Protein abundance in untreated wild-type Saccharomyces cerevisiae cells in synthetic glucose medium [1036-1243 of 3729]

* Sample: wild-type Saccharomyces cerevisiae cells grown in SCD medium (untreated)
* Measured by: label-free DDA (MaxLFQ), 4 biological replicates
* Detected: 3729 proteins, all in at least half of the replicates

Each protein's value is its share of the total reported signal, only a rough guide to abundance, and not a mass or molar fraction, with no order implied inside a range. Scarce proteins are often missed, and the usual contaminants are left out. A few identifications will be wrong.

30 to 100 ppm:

| symbol | name |
| --- | --- |
| AAT1 | Aspartate aminotransferase, mitochondrial |
| ABF1 | ARS-binding factor 1 |
| ACL4 | Assembly chaperone of RPL4 |
| AFG2 | ATPase family gene 2 protein |
| AIM2 | Protein AIM2 |
| AIM45 | Probable electron transfer flavoprotein subunit alpha, mitochondrial |
| ALT1 | Alanine aminotransferase, mitochondrial |
| APE1 | Vacuolar aminopeptidase 1 |
| ARC19 | Actin-related protein 2/3 complex subunit 4 |
| ARE2 | Sterol O-acyltransferase 2 |
| ARL1 | ADP-ribosylation factor-like protein 1 |
| ARP9 | Actin-like protein ARP9 |
| ATG27 | Autophagy-related protein 27 |
| ATP20 | ATP synthase subunit g, mitochondrial |
| AYR1 | NADPH-dependent 1-acyldihydroxyacetone phosphate reductase |
| BCP1 | Protein BCP1 |
| BEM2 | GTPase-activating protein BEM2/IPL2 |
| BMS1 | Ribosome biogenesis protein BMS1 |
| BNA3 | Probable kynurenine--oxoglutarate transaminase BNA3 |
| BRE1 | E3 ubiquitin-protein ligase BRE1 |
| BUD20 | Bud site selection protein 20 |
| CBF1 | Centromere-binding protein 1 |
| CCR4 | CCR4-Not complex 3'-5'-exoribonuclease subunit Ccr4 |
| CDC53 | Cell division control protein 53 |
| CDC73 | Cell division control protein 73 |
| CIR1 | Probable electron transfer flavoprotein subunit beta |
| CIT2 | Citrate synthase, peroxisomal |
| CKA1 | Casein kinase II subunit alpha |
| CMP2 | Serine/threonine-protein phosphatase 2B catalytic subunit A2 |
| CMS1 | Protein CMS1 |
| COX13 | Cytochrome c oxidase subunit 13, mitochondrial |
| COX5A | Cytochrome c oxidase subunit 5A, mitochondrial |
| CUE5 | Ubiquitin-binding protein CUE5 |
| CWH41 | Mannosyl-oligosaccharide glucosidase |
| DBP8 | ATP-dependent RNA helicase DBP8 |
| DCP2 | m7GpppN-mRNA hydrolase |
| DNM1 | Dynamin-related protein DNM1 |
| DUR1,2 | Urea amidolyase |
| DUS3 | tRNA-dihydrouridine(47) synthase [NAD(P)(+)] |
| EAP1 | Protein EAP1 |
| ECM14 | Inactive metallocarboxypeptidase ECM14 |
| ECM29 | Proteasome component ECM29 |
| EDC3 | Enhancer of mRNA-decapping protein 3 |
| EFM1 | Protein-lysine N-methyltransferase EFM1 |
| EMC2 | ER membrane protein complex subunit 2 |
| EMI2 | Putative glucokinase-2 |
| EMP70 | Transmembrane 9 superfamily member 1 |
| ERG25 | C-4 methylsterol oxidase ERG25 |
| ERG4 | Delta(24(24(1)))-sterol reductase ERG4 |
| ERP4 | Protein ERP4 |
| ESF1 | Pre-rRNA-processing protein ESF1 |
| ESS1 | Peptidyl-prolyl cis-trans isomerase ESS1 |
| EXP1 | ER export of PMA1 protein 1 |
| FMP52 | Protein FMP52, mitochondrial |
| FOL2 | GTP cyclohydrolase 1 |
| FPR4 | FK506-binding protein 4 |
| GAP1 | General amino-acid permease GAP1 |
| GCD1 | Translation initiation factor eIF2B subunit gamma |
| GCD10 | tRNA (adenine(58)-N(1))-methyltransferase non-catalytic subunit TRM6 |
| GCD14 | tRNA (adenine(58)-N(1))-methyltransferase catalytic subunit TRM61 |
| GCD7 | Translation initiation factor eIF2B subunit beta |
| GCN3 | Translation initiation factor eIF2B subunit alpha |
| GCV1 | Aminomethyltransferase, mitochondrial |
| GIN4 | Serine/threonine-protein kinase GIN4 |
| GIR2 | Protein GIR2 |
| GLO2 | Hydroxyacylglutathione hydrolase, cytoplasmic isozyme |
| GRX3 | Monothiol glutaredoxin-3 |
| GRX5 | Monothiol glutaredoxin-5, mitochondrial |
| HCA4 | ATP-dependent RNA helicase HCA4 |
| HEK2 | Heterogeneous nuclear rnp K-like protein 2 |
| HFD1 | Fatty aldehyde dehydrogenase HFD1 |
| HIS6 | 1-(5-phosphoribosyl)-5-[(5-phosphoribosylamino)methylideneamino] imidazole-4-carboxamide isomerase |
| HRR25 | Casein kinase I homolog HRR25 |
| IMP4 | U3 small nucleolar ribonucleoprotein protein IMP4 |
| INH1 | F(1)-ATPase inhibitor IF(1), mitochondrial |
| INP53 | Polyphosphatidylinositol phosphatase INP53 |
| ISW1 | ISWI chromatin-remodeling complex ATPase ISW1 |
| KAP104 | Importin subunit beta-2 |
| KEL1 | Kelch repeat-containing protein 1 |
| KRR1 | KRR1 small subunit processome component |
| KTR3 | Probable mannosyltransferase KTR3 |
| LAP2 | Leucine aminopeptidase 2 |
| LSB3 | LAS seventeen-binding protein 3 |
| MAK5 | ATP-dependent RNA helicase MAK5 |
| MAS1 | Mitochondrial-processing peptidase subunit beta |
| MCA1 | Metacaspase-1 |
| MCM3 | DNA replication licensing factor MCM3 |
| MEX67 | mRNA export factor MEX67 |
| MGM101 | Mitochondrial genome maintenance protein MGM101 |
| MIC19 | MICOS complex subunit MIC19 |
| MNN1 | Alpha-1,3-mannosyltransferase MNN1 |
| MPP10 | U3 small nucleolar RNA-associated protein MPP10 |
| MRPL3 | Large ribosomal subunit protein mL44 |
| MSC6 | Meiotic sister-chromatid recombination protein 6, mitochondrial |
| MSS51 | Protein MSS51, mitochondrial |
| MXR1 | Peptide methionine sulfoxide reductase |
| NAS6 | Probable 26S proteasome regulatory subunit p28 |
| NBR9 | Endonuclease NBR9 |
| NDI1 | Rotenone-insensitive NADH-ubiquinone oxidoreductase, mitochondrial |
| NMT1 | Glycylpeptide N-tetradecanoyltransferase |
| NOP15 | Ribosome biogenesis protein 15 |
| NOP16 | Nucleolar protein 16 |
| NOT3 | General negative regulator of transcription subunit 3 |
| NUP133 | Nucleoporin NUP133 |
| NUP145 | Nucleoporin NUP145 |
| NUP159 | Nucleoporin NUP159 |
| NUP170 | Nucleoporin NUP170 |
| NUP60 | Nucleoporin NUP60 |
| OSH7 | Oxysterol-binding protein homolog 7 |
| OXP1 | 5-oxoprolinase |
| PBP4 | Protein PBP4 |
| PEP1 | Vacuolar protein sorting/targeting protein VPS10 |
| PGA2 | Processing of GAS1 and ALP protein 2 |
| PHO8 | Repressible alkaline phosphatase |
| POL5 | rDNA transcriptional regulator POL5 |
| PPH22 | Serine/threonine-protein phosphatase PP2A-2 catalytic subunit |
| PPT1 | Serine/threonine-protein phosphatase T |
| PPX1 | Polyphosphatase |
| PRE4 | Proteasome subunit beta type-7 |
| PRM15 | Phosphoribomutase |
| PRS4 | Ribose-phosphate pyrophosphokinase 4 |
| PUP1 | Proteasome subunit beta type-2 |
| QCR10 | Cytochrome b-c1 complex subunit 10, mitochondrial |
| RBL2 | Tubulin-specific chaperone A |
| RCL1 | rRNA processing protein RCL1 |
| RDL2 | Thiosulfate sulfurtransferase RDL2, mitochondrial |
| REI1 | Cytoplasmic 60S subunit biogenesis factor REI1 |
| RET1 | DNA-directed RNA polymerase III subunit RPC2 |
| RFC2 | Replication factor C subunit 2 |
| RFC3 | Replication factor C subunit 3 |
| RHO3 | GTP-binding protein RHO3 |
| RHO5 | GTP-binding protein RHO5 |
| RIB1 | GTP cyclohydrolase-2 |
| RIB5 | Riboflavin synthase |
| RMT2 | Protein arginine N-methyltransferase 2 |
| RPA34 | DNA-directed RNA polymerase I subunit RPA34 |
| RPB11 | DNA-directed RNA polymerase II subunit RPB11 |
| RPB4 | DNA-directed RNA polymerase II subunit RPB4 |
| RPC10 | DNA-directed RNA polymerases I, II, and III subunit RPABC4 |
| RPC82 | DNA-directed RNA polymerase III subunit RPC3 |
| RPF1 | Ribosome production factor 1 |
| RPF2 | Ribosome biogenesis protein RPF2 |
| RRP3 | ATP-dependent rRNA helicase RRP3 |
| RSA4 | Ribosome assembly protein 4 |
| RSN1 | Uncharacterized protein RSN1 |
| RSR1 | Ras-related protein RSR1 |
| RTT10 | tRNA (34-2'-O)-methyltransferase regulator RTT10 |
| SCJ1 | DnaJ-related protein SCJ1 |
| SDA1 | Protein SDA1 |
| SDH2 | Succinate dehydrogenase [ubiquinone] iron-sulfur subunit, mitochondrial |
| SDS22 | Protein phosphatase 1 regulatory subunit SDS22 |
| SDS23 | Protein SDS23 |
| SEC22 | Protein transport protein SEC22 |
| SEC62 | Translocation protein SEC62 |
| SEH1 | Nucleoporin SEH1 |
| SER2 | Phosphoserine phosphatase |
| SIN3 | Transcriptional regulatory protein SIN3 |
| SKI2 | Antiviral helicase SKI2 |
| SKI3 | Superkiller protein 3 |
| SLY1 | Protein SLY1 |
| SMB1 | Small nuclear ribonucleoprotein-associated protein B |
| SPA2 | Protein SPA2 |
| SPB1 | 27S pre-rRNA (guanosine(2922)-2'-O)-methyltransferase |
| SPE1 | Ornithine decarboxylase |
| STE23 | A-factor-processing enzyme |
| STH1 | Nuclear protein STH1/NPS1 |
| STT3 | Dolichyl-diphosphooligosaccharide--protein glycosyltransferase subunit STT3 |
| SUR7 | Protein SUR7 |
| SWD2 | COMPASS component SWD2 |
| SYH1 | SMY2 homolog 2 |
| TAF5 | SAGA complex/transcription factor TFIID complex subunit TAF5 |
| TCD2 | tRNA threonylcarbamoyladenosine dehydratase 2 |
| TCM62 | Mitochondrial chaperone TCM62 |
| TIM13 | Mitochondrial import inner membrane translocase subunit TIM13 |
| TMA7 | Translation machinery-associated protein 7 |
| TOM71 | Protein TOM71 |
| TRM112 | Multifunctional methyltransferase subunit TRM112 |
| TRM3 | tRNA (guanosine(18)-2'-O)-methyltransferase |
| TRM44 | tRNA (uracil-O(2)-)-methyltransferase |
| TRM5 | tRNA (guanine(37)-N(1))-methyltransferase |
| TRM8 | tRNA (guanine-N(7)-)-methyltransferase |
| TSC13 | Very-long-chain enoyl-CoA reductase |
| TSR4 | 20S rRNA accumulation protein 4 |
| TWF1 | Twinfilin-1 |
| TY1B-MR1 | Transposon Ty1-MR1 Gag-Pol polyprotein |
| TY2B-C | Transposon Ty2-C Gag-Pol polyprotein |
| TYR1 | Prephenate dehydrogenase [NADP(+)] |
| UBP3 | Ubiquitin carboxyl-terminal hydrolase 3 |
| UGA1 | 4-aminobutyrate aminotransferase |
| UTP21 | U3 small nucleolar RNA-associated protein 21 |
| UTP6 | U3 small nucleolar RNA-associated protein 6 |
| UTP7 | U3 small nucleolar RNA-associated protein 7 |
| VPS3 | Vacuolar protein sorting-associated protein 3 |
| VPS74 | Vacuolar protein sorting-associated protein 74 |
| WWM1 | WW domain-containing protein WWM1 |
| YCK2 | Casein kinase I homolog 2 |
| YCR016W | Uncharacterized protein YCR016W |
| YCR051W | Ankyrin repeat-containing protein YCR051W |
| YET3 | Endoplasmic reticulum transmembrane protein 3 |
| YFR006W | Uncharacterized peptidase YFR006W |
| YGL242C | Ankyrin repeat-containing protein YGL242C |
| YGR210C | Uncharacterized GTP-binding protein YGR210C |
| YKR018C | IML2-like protein YKR018C |
| YML6 | Large ribosomal subunit protein uL4m |
| YMR178W | Uncharacterized protein YMR178W |
| YPR010C-A | UPF0495 protein YPR010C-A |
| YSA1 | ADP-ribose pyrophosphatase |
| YTA12 | Mitochondrial inner membrane m-AAA protease component YTA12 |